slc6a11b (Transporter), Danio rerio [A0A8M6Z396]

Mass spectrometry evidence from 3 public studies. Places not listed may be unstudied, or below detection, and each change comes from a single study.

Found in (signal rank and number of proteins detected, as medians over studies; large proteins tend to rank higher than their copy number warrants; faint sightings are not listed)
- medulla oblongata; rank 98 of 580 (1 study)
- larva; rank 1300 of 6000 (1 study)
- tectum and habenula; rank 450 of 720 (1 study)
- embryo; rank 5000 of 7700 (1 study)